== Sco1 (Synthesis of cytochrome C oxidase 1) in Rattus norvegicus ==

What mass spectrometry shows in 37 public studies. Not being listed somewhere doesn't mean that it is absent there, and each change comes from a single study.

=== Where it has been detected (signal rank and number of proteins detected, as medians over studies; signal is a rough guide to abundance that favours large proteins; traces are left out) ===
  kidney tubules	#540 of 5900 (1 study)
  glomerulus	#750 of 6200 (1 study)
  brain	#1800 of 6100 (2 studies, 1300 to 2300)
  left ventricle	#1700 of 5400 (1 study)
  heart left ventricle	#1400 of 3400 (1 study)
  heart	#1600 of 4400 (4 studies, 770 to 1700)
  hippocampus	#2100 of 6800 (4 studies, 1300 to 3100)
  frontal cortex	#2000 of 5800 (2 studies, 1400 to 2600)
  NR8383 cells	#2200 of 6000 (1 study)
  skeletal muscle	#1700 of 3400 (1 study)
  right ventricle	#2100 of 5300 (1 study)
  atrial cardiomyocytes	#2000 of 4400 (1 study)
  cardiomyocytes	#2100 of 4700 (2 studies, 1400 to 2900)
  liver	#2000 of 4100 (3 studies, 1800 to 2900)
  cerebellar white matter	#2200 of 4900 (1 study)
  INS-1 cells	#2400 of 5000 (1 study)
  right atrium	#2500 of 5700 (1 study)
  kidney	#2800 of 6500 (2 studies, 2400 to 3100)
  cerebral cortex	#2200 of 3900 (1 study)
  cerebellum molecular layer	#2600 of 5100 (1 study)
  bone marrow mesenchymal stromal cells	#3100 of 7300 (1 study)
  left atrium	#2700 of 5600 (1 study)
  nucleus accumbens	#2900 of 5900 (2 studies, 1800 to 4000)
  medial amygdala	#2900 of 4500 (1 study)
  cultured neuronal cells	#3500 of 6300 (1 study)
  INS-1E cells	#4500 of 10000 (1 study)
  neurointermediate lobe of pituitary	#3900 of 7400 (2 studies, 3700 to 4100)
  spinal cord	#4300 of 6700 (2 studies, 4000 to 4600)

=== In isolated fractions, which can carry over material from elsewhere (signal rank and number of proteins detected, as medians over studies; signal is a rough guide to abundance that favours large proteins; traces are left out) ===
  frontal cortex, synaptosomes	#1900 of 6700 (1 study)
  INS-1E cells, membranes	#2700 of 9300 (1 study)

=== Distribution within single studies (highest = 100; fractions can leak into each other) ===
  left ventricle 100, right ventricle 74, left atrium 44, right atrium 43
  skeletal muscle 100, kidney 31, testis 11, lung 6
  angiotumoroids 100, microvascular fragment spheroids 75, tumor cell spheroids 44
  fractions of INS-1E cells: membranes 100, whole 44, nucleus 34, cytoplasm 6

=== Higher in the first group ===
  angiotumoroid (tumor cells plus microvascular fragments) vs tumor cell spheroid — angiotumoroids of primary rat breast tumor cells co-cultured with adipose-derived microvascular fragments in low-attachment culture vs spheroids of primary rat breast tumor cells grown in low-attachment culture — 2.1× (n=4)
  3 days of differentiation vs undifferentiated myoblasts — membrane-enriched fraction of rat L6 myoblast cell line differentiated into myotubes — 1.6× (n=3)
  7-day myotubes vs undifferentiated myoblasts — membrane-enriched fraction of rat L6 myoblast cell line differentiated into myotubes — 2.1× (n=3)

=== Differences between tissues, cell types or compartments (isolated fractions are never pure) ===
  cytoplasm vs total lysate — Rattus norvegicus INS-1E cells — 11× lower (n=3)
  membrane fraction vs total lysate — Rattus norvegicus INS-1E cells — 1.8× higher (n=3)
  left atrium vs left ventricle — heart tissue of rats — 2.3× lower (n=3)
  leg muscle vs kidney — Rattus norvegicus — 2.9× higher (n=4)